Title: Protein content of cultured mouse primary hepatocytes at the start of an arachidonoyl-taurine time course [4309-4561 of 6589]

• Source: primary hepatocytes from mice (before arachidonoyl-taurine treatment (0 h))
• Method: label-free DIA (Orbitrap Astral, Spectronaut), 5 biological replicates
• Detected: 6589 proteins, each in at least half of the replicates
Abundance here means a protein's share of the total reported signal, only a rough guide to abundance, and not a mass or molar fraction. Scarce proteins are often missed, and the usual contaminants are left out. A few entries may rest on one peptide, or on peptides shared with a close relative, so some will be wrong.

Rank	Gene	Name	Abundance (ppm)
4309	Chd2	Chromodomain-helicase-DNA-binding protein 2	6.2
4310	Atp7b	Copper-transporting ATPase 2	6.2
4311	Trappc12	Trafficking protein particle complex subunit 12	6.2
4312	Prepl	Prolyl endopeptidase-like	6.2
4313	Ints7	Integrator complex subunit 7	6.2
4314	Ostf1	Osteoclast-stimulating factor 1	6.2
4315	Stk16	Serine/threonine-protein kinase 16	6.2
4316	Slc9a6	Sodium/hydrogen exchanger 6	6.2
4317	Adipor2	Adiponectin receptor protein 2	6.2
4318	Tspan4	Tetraspanin-4	6.2
4319	Zfp36	mRNA decay activator protein ZFP36	6.2
4320	Srm	Spermidine synthase	6.2
4321	Amy1	Alpha-amylase 1	6.2
4322	Prkrip1	PRKR-interacting protein 1	6.2
4323	Faf1	FAS-associated factor 1	6.2
4324	Smad1	Mothers against decapentaplegic homolog 1	6.2
4325	Pag1	Phosphoprotein associated with glycosphingolipid-enriched microdomains 1	6.2
4326	Dpysl3	Dihydropyrimidinase-related protein 3	6.2
4327	Thrsp	Thyroid hormone-inducible hepatic protein	6.2
4328	Cdkal1	Threonylcarbamoyladenosine tRNA methylthiotransferase	6.2
4329	Stx6	Syntaxin-6	6.2
4330	Mctp2	Multiple C2 and transmembrane domain-containing protein 2	6.2
4331	Mtss1	Protein MTSS 1	6.2
4332	Ca8	Carbonic anhydrase-related protein	6.1
4333	Trappc11	Trafficking protein particle complex subunit 11	6.1
4334	Rab31	Ras-related protein Rab-31	6.1
4335	Isg20l2	Interferon-stimulated 20 kDa exonuclease-like 2	6.1
4336	Vrk3	Serine/threonine-protein kinase VRK3	6.1
4337	Sfswap	Splicing factor, suppressor of white-apricot homolog	6.1
4338	Morf4l1	Mortality factor 4-like protein 1	6.1
4339	Abraxas2	BRISC complex subunit Abraxas 2	6.1
4340	Drg2	Developmentally-regulated GTP-binding protein 2	6.1
4341	Man1b1	Endoplasmic reticulum mannosyl-oligosaccharide 1,2-alpha-mannosidase	6.1
4342	Tmem123	Porimin	6.1
4343	Sp3	Transcription factor Sp3	6.1
4344	mt-Co3	Cytochrome c oxidase subunit 3	6.1
4345	Abraxas1	BRCA1-A complex subunit Abraxas 1	6.1
4346	Focad	Focadhesin	6.1
4347	Gmeb2	Glucocorticoid modulatory element-binding protein 2	6.1
4348	Cul2	Cullin-2	6.1
4349	Epn2	Epsin-2	6.1
4350	Cda	Cytidine deaminase	6.1
4351	Ncald	Neurocalcin-delta	6.1
4352	Nr2c1	Nuclear receptor subfamily 2 group C member 1	6.1
4353	Clcnka	Chloride channel protein ClC-Ka	6.1
4354	Txndc9	Thioredoxin domain-containing protein 9	6.1
4355	Pyurf	Protein preY, mitochondrial	6.1
4356	Med21	Mediator of RNA polymerase II transcription subunit 21	6.1
4357	Pea15	Astrocytic phosphoprotein PEA-15	6.1
4358	Mphosph8	M-phase phosphoprotein 8	6.1
4359	Gak	Cyclin-G-associated kinase	6.1
4360	Rnf11	RING finger protein 11	6.1
4361	Il6st	Interleukin-6 receptor subunit beta	6.1
4362	Cobl	Protein cordon-bleu	6.1
4363	Ddx10	Probable ATP-dependent RNA helicase DDX10	6.1
4364	Eno3	Beta-enolase	6.1
4365	Tmed3	Transmembrane emp24 domain-containing protein 3	6.1
4366	Hmgcs1	Hydroxymethylglutaryl-CoA synthase, cytoplasmic	6.1
4367	Ca2	Carbonic anhydrase 2	6
4368	Mvd	Diphosphomevalonate decarboxylase	6
4369	Rbm12b1	RNA-binding protein 12B-A	6
4370	Rpl22l1	Ribosomal protein eL22-like 1	6
4371	Vps39	Vam6/Vps39-like protein	6
4372	Slc17a5	Sialin	6
4373	Edc3	Enhancer of mRNA-decapping protein 3	6
4374	Hook3	Protein Hook homolog 3	6
4375	Kri1	Protein KRI1 homolog	6
4376	Kif1b	Kinesin-like protein KIF1B	6
4377	Mfsd1	Lysosomal dipeptide transporter MFSD1	6
4378	Aldh18a1	Delta-1-pyrroline-5-carboxylate synthase	6
4379	Arhgef1	Rho guanine nucleotide exchange factor 1	6
4380	Cyp2b13	Cytochrome P450	6
4381	Pphln1	Periphilin-1	6
4382	Ncbp2as2	Ncbp2 antisense 2 (head to head)	6
4383	Usf2	Upstream stimulatory factor 2	6
4384	Hexim1	Protein HEXIM1	6
4385	Saa4	Serum amyloid A-4 protein	6
4386	Exoc4	Exocyst complex component 4	6
4387	Ap1s1	AP-1 complex subunit sigma-1A	6
4388	Mark3	MAP/microtubule affinity-regulating kinase 3	6
4389	Bloc1s5	Biogenesis of lysosome-related organelles complex 1 subunit 5	6
4390	Hdac7	Histone deacetylase 7	6
4391	Plpp6	Polyisoprenoid diphosphate/phosphate phosphohydrolase PLPP6	6
4392	Fmr1	Fragile X messenger ribonucleoprotein 1	6
4393	Tmem245	Transmembrane protein 245	6
4394	Gmps	GMP synthase [glutamine-hydrolyzing]	6
4395	Ncbp2	Nuclear cap-binding protein subunit 2	6
4396	Tmem167a	Protein kish-A	6
4397	Mapk1	Mitogen-activated protein kinase 1	6
4398	Eif2d	Eukaryotic translation initiation factor 2D	6
4399	Tmub1	Transmembrane and ubiquitin-like domain-containing protein 1	6
4400	Trappc2l	Trafficking protein particle complex subunit 2-like protein	5.9
4401	Eng	Endoglin	5.9
4402	Ngrn	Neugrin	5.9
4403	Mtap	S-methyl-5'-thioadenosine phosphorylase	5.9
4404	Nt5c	5'(3')-deoxyribonucleotidase, cytosolic type	5.9
4405	Trim34a	E3 ubiquitin-protein ligase TRIM34A	5.9
4406	Fam91a1	Protein FAM91A1	5.9
4407	Nos1ap	Carboxyl-terminal PDZ ligand of neuronal nitric oxide synthase protein	5.9
4408	Hcls1	Hematopoietic lineage cell-specific protein	5.9
4409	Fam98c	Family with sequence similarity 98, member C	5.9
4410	Serinc5	Serine incorporator 5	5.9
4411	Pbrm1	Protein polybromo-1	5.9
4412	Tfb2m	Dimethyladenosine transferase 2, mitochondrial	5.9
4413	Necap1	Adaptin ear-binding coat-associated protein 1	5.9
4414	Cwc25	Pre-mRNA-splicing factor CWC25 homolog	5.9
4415	Dync1li2	Cytoplasmic dynein 1 light intermediate chain 2	5.9
4416	Lyve1	Lymphatic vessel endothelial hyaluronic acid receptor 1	5.9
4417	Vps13c	Intermembrane lipid transfer protein VPS13C	5.9
4418	Mcts1	Malignant T-cell-amplified sequence 1	5.9
4419	Mfsd3	Major facilitator superfamily domain-containing protein 3	5.9
4420	Plaur	Urokinase plasminogen activator surface receptor	5.9
4421	Tprg1l	Tumor protein p63-regulated gene 1-like protein	5.9
4422	Maco1	Macoilin	5.9
4423	Mphosph6	M-phase phosphoprotein 6	5.9
4424	C2cd5	C2 domain-containing protein 5	5.9
4425	Uba3	NEDD8-activating enzyme E1 catalytic subunit	5.9
4426	Eral1	GTPase Era, mitochondrial	5.9
4427	Psen1	Presenilin-1	5.9
4428	Pptc7	Protein phosphatase PTC7 homolog	5.9
4429	Slc22a23	Solute carrier family 22 member 23	5.8
4430	Slc35c1	GDP-fucose transporter 1	5.8
4431	Ino80	Chromatin-remodeling ATPase INO80	5.8
4432	Dtd1	D-aminoacyl-tRNA deacylase 1	5.8
4433	Cyth1	Cytohesin-1	5.8
4434	Nfrkb	Nuclear factor related to kappa-B-binding protein	5.8
4435	Llph	Protein LLP homolog	5.8
4436	Rab12	Ras-related protein Rab-12	5.8
4437	Gpkow	G-patch domain and KOW motifs-containing protein	5.8
4438	Unc93b1	Protein unc-93 homolog B1	5.8
4439	Map7d1	MAP7 domain-containing protein 1	5.8
4440	Sh3d19	SH3 domain-containing protein 19	5.8
4441	Arhgap17	Rho GTPase-activating protein 17	5.8
4442	Tmem175	Endosomal/lysosomal proton channel TMEM175	5.8
4443	Nat8f7/Nat8f3	N-acetyltransferase family 8 member 7	5.8
4444	Pdcl3	Phosducin-like protein 3	5.8
4445	Homer2	Homer protein homolog 2	5.8
4446	Esf1	ESF1 homolog	5.8
4447	Rab3gap2	Rab3 GTPase-activating protein non-catalytic subunit	5.8
4448	Stk24	Serine/threonine-protein kinase 24	5.8
4449	Fam219b	Protein FAM219B	5.8
4450	Smurf1	E3 ubiquitin-protein ligase SMURF1	5.8
4451	Ttc7b	Tetratricopeptide repeat protein 7B	5.8
4452	Cmss1	Protein CMSS1	5.8
4453	Fyco1	FYVE and coiled-coil domain-containing protein 1	5.8
4454	Rcc1l	RCC1-like G exchanging factor-like protein	5.8
4455	Mbd1	Methyl-CpG-binding domain protein 1	5.8
4456	Actr10	Actin-related protein 10	5.8
4457	Ifih1	Interferon-induced helicase C domain-containing protein 1	5.8
4458	Gm55359	Predicted gene, 55359	5.8
4459	Klc4	Kinesin light chain 4	5.7
4460	Serpinb9	Leukocyte elastase inhibitor	5.7
4461	Bzw2	eIF5-mimic protein 1	5.7
4462	Cdcp1	CUB domain-containing protein 1	5.7
4463	Pde3b	cGMP-inhibited 3',5'-cyclic phosphodiesterase 3B	5.7
4464	Desi2	Deubiquitinase DESI2	5.7
4465	Psmd5	26S proteasome non-ATPase regulatory subunit 5	5.7
4466	Q8C3W1	Uncharacterized protein C1orf198 homolog	5.7
4467	Aqr	RNA helicase aquarius	5.7
4468	Nfix	Nuclear factor 1 X-type	5.7
4469	Slc25a35	Solute carrier family 25 member 35	5.7
4470	Coro7	Coronin-7	5.7
4471	Lysmd3	LysM and putative peptidoglycan-binding domain-containing protein 3	5.7
4472	Ppp6r3	Serine/threonine-protein phosphatase 6 regulatory subunit 3	5.7
4473	Prkaa1	5'-AMP-activated protein kinase catalytic subunit alpha-1	5.7
4474	Slc25a33	Solute carrier family 25 member 33	5.7
4475	Rsl24d1	Probable ribosome biogenesis protein RLP24	5.7
4476	Hnf1a	Hepatocyte nuclear factor 1-alpha	5.7
4477	Slc43a1	Large neutral amino acids transporter small subunit 3	5.7
4478	Vps72	Vacuolar protein sorting-associated protein 72 homolog	5.7
4479	Aip	AH receptor-interacting protein	5.7
4480	Ppan	Suppressor of SWI4 1 homolog	5.7
4481	Rnpep	Aminopeptidase B	5.7
4482	Ube2z	Ubiquitin-conjugating enzyme E2 Z	5.7
4483	Dapk3	Death-associated protein kinase 3	5.7
4484	Mob1b/Mob1a	MOB kinase activator 1B	5.7
4485	Prpf38b	Pre-mRNA-splicing factor 38B	5.7
4486	Rela	Transcription factor p65	5.7
4487	Slc7a5	Large neutral amino acids transporter small subunit 1	5.7
4488	Slc38a9	Neutral amino acid transporter 9	5.6
4489	Mycbp2	E3 ubiquitin-protein ligase MYCBP2	5.6
4490	Mink1	Misshapen-like kinase 1	5.6
4491	Cmc4	Cx9C motif-containing protein 4	5.6
4492	Gps1	COP9 signalosome complex subunit 1	5.6
4493	Ano6	Anoctamin-6	5.6
4494	Chmp3	Charged multivesicular body protein 3	5.6
4495	Trim33	E3 ubiquitin-protein ligase TRIM33	5.6
4496	Vrk2	Serine/threonine-protein kinase VRK2	5.6
4497	Galnt4	Polypeptide N-acetylgalactosaminyltransferase 4	5.6
4498	Thnsl1	Threonine synthase-like 1	5.6
4499	Cdk7	Cyclin-dependent kinase 7	5.6
4500	Pstpip2	Proline-serine-threonine phosphatase-interacting protein 2	5.6
4501	Abcg8	ATP-binding cassette sub-family G member 8	5.6
4502	Dctn6	Dynactin subunit 6	5.6
4503	Mxra7	Matrix-remodeling-associated protein 7	5.6
4504	Med15	Mediator of RNA polymerase II transcription subunit 15	5.6
4505	TCAIM	T-cell activation inhibitor, mitochondrial	5.6
4506	Pdss2	All trans-polyprenyl-diphosphate synthase PDSS2	5.6
4507	Gemin2	Gem-associated protein 2	5.6
4508	Xrcc5	X-ray repair cross-complementing protein 5	5.6
4509	Armc8	Armadillo repeat-containing protein 8	5.6
4510	Phf8	Histone lysine demethylase PHF8	5.6
4511	Tmem59	Transmembrane protein 59	5.6
4512	Glce	D-glucuronyl C5-epimerase	5.6
4513	Exoc5	Exocyst complex component 5	5.6
4514	Rbm45	RNA-binding protein 45	5.6
4515	Prkd3	Serine/threonine-protein kinase D3	5.6
4516	Prmt1	Protein arginine N-methyltransferase 1	5.6
4517	Homer1	Homer protein homolog 1	5.6
4518	Trim12c	Tripartite motif-containing 12C	5.6
4519	Adss1	Adenylosuccinate synthetase isozyme 1	5.6
4520	Ubxn8	UBX domain-containing protein 8	5.6
4521	Exoc1	Exocyst complex component 1	5.6
4522	Gstm5	Glutathione S-transferase Mu 5	5.6
4523	Txlna	Alpha-taxilin	5.6
4524	Prl7c1	Prolactin-7C1	5.6
4525	Ddc	Aromatic-L-amino-acid decarboxylase	5.6
4526	Vcpip1	Deubiquitinating protein VCPIP1	5.6
4527	Gm5478	Predicted pseudogene 5478	5.6
4528	Lrrc47	Leucine-rich repeat-containing protein 47	5.6
4529	Col4a1	Collagen alpha-1(IV) chain	5.6
4530	Stag1	Cohesin subunit SA-1	5.6
4531	S100a11	Protein S100-A11	5.6
4532	Parvb	Beta-parvin	5.5
4533	Gart	Trifunctional purine biosynthetic protein adenosine-3	5.5
4534	Trmt5	tRNA (guanine(37)-N(1))-methyltransferase	5.5
4535	Ube2d3/Ube2d2	Ubiquitin-conjugating enzyme E2 D3	5.5
4536	Zbtb33	Transcriptional regulator Kaiso	5.5
4537	Mier1	Mesoderm induction early response protein 1	5.5
4538	Slc16a2	Monocarboxylate transporter 8	5.5
4539	Slc22a5	Organic cation/carnitine transporter 2	5.5
4540	Serpina1e	Alpha-1-antitrypsin 1-5	5.5
4541	Bod1l	Biorientation of chromosomes in cell division protein 1-like 1	5.5
4542	Coq10a	Coenzyme Q-binding protein COQ10 homolog B, mitochondrial	5.5
4543	Itga9	Integrin alpha-9	5.5
4544	Tram1	Translocating chain-associated membrane protein 1	5.5
4545	Dusp22	Dual specificity protein phosphatase 22	5.5
4546	Arsa	Arylsulfatase A	5.5
4547	Clcn7	H(+)/Cl(-) exchange transporter 7	5.5
4548	Hyal2	Hyaluronidase-2	5.5
4549	Prlr	Prolactin receptor	5.5
4550	Tmprss6	Transmembrane protease serine 6	5.5
4551	Mtus1	Microtubule-associated tumor suppressor 1 homolog	5.5
4552	Gtf2a2	Transcription initiation factor IIA subunit 2	5.5
4553	Rbp1	Retinol-binding protein 1	5.5
4554	Usp6nl	USP6 N-terminal-like protein	5.5
4555	Irf2bpl	Probable E3 ubiquitin-protein ligase IRF2BPL	5.5
4556	Pofut1	GDP-fucose protein O-fucosyltransferase 1	5.5
4557	Rab13	Ras-related protein Rab-13	5.5
4558	Amotl2	Angiomotin-like protein 2	5.5
4559	Gfod2	Glucose-fructose oxidoreductase domain-containing protein 2	5.5
4560	Npat	Protein NPAT	5.5
4561	Pld4	5'-3' exonuclease PLD4	5.5